== Protein MIX23 (MIX23), Sus scrofa ==

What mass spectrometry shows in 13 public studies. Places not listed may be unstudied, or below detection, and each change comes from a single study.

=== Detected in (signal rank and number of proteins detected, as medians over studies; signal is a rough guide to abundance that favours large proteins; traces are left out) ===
fermented sausage (Sus scrofa with Lactococcus lactis)  no. 810 of 1900 (1 study)
pancreatic ductal organoids  no. 1800 of 8300 (1 study)
heart left ventricle  no. 1000 of 2400 (2 studies, 850 to 1200)
sperm  no. 900 of 1800 (1 study)
liver  no. 1700 of 5600 (1 study)
anterior pituitary cells  no. 2100 of 6400 (1 study)
skeletal muscle  no. 1400 of 3000 (1 study)
pancreas  no. 2700 of 6500 (2 studies, 1900 to 3400)
heart  no. 1600 of 2400 (1 study)
longissimus dorsi muscle  no. 2900 of 5100 (1 study)
cerebral cortex  no. 3100 of 4600 (1 study)